## Effect of LPS on proteins co-purifying with Flag-tagged HMGB1 from mouse SIM-A9 microglial supernatant

Mouse SIM-A9 microglial cells expressing doxycycline-induced 3xFlag-tagged HMGB1 were kept for a day in serum-free medium with or without lipopolysaccharide (LPS), a bacterial cell-wall component that activates microglia through Toll-like receptor 4. Released HMGB1 and its associated proteins were captured from the medium on anti-FLAG beads. Although LPS is usually thought to boost HMGB1 release, it did not change the amount of Flag-HMGB1 recovered in this study. The comparison asks how inflammatory stimulation alters what accompanies extracellular HMGB1.

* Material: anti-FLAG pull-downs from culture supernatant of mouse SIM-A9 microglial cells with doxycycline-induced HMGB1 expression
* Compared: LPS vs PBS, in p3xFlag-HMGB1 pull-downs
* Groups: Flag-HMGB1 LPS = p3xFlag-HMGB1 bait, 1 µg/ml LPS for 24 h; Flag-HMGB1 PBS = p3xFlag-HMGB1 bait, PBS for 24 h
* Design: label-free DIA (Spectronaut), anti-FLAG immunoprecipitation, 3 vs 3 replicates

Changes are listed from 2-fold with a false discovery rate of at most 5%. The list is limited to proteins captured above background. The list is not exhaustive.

Of 1475 proteins tested, 8 were higher and none lower in “Flag-HMGB1 LPS” than in “Flag-HMGB1 PBS”.

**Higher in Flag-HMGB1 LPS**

| Gene | Accession | Fold |
| --- | --- | --- |
| H4c1 | P62806 | 6.3× |
| Hexb | P20060 | 5.9× |
| Srp9 | P49962 | 4.6× |
| H2ac4/H2ac6/H2ac7/… | C0HKE1 | 4.4× |
| Ntn1 | O09118 | 4.2× |
| H2az1/H2az2 | P0C0S6 | 3.7× |
| H2bc7/H2bc14/H2bc3/… | P10853 | 3.3× |
| Apobec3 | Q99J72 | 3.2× |

Core histones (H4, H2A, H2A.Z, H2B) and SRP9 are recovered more with the bait after LPS, consistent with HMGB1 leaving the cell together with chromatin. Beta-hexosaminidase subunit beta, a lysosomal enzyme, and the interferon-inducible APOBEC3 also rise. Because LPS changes what activated microglia release, and this comparison does not subtract the untagged control, higher co-recovery may reflect greater availability of these proteins in the medium or nonspecific bead binding rather than stronger binding to HMGB1. The three replicates per group are technical replicates, not independent biological samples.